**BAG domain-containing protein (CNAG_02701), Cryptococcus neoformans**

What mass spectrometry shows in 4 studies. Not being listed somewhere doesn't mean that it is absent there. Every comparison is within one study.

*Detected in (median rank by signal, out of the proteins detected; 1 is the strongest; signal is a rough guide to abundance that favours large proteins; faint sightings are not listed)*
- cultured cells  rank 850 of 2700 (3 studies, 460 to 2400)

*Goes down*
- DMEM at 37°C and 5% CO2 vs YPD at 30°C, wild type — Cryptococcus neoformans KN99 cells — 9.6x (n=4)

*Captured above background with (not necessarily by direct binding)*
- Dnj4-HA pull-down vs untagged wild-type control — anti-HA pull-downs from Cryptococcus neoformans var. grubii H99 cells grown in YPD — quantified only in Dnj4-HA bait (n=2)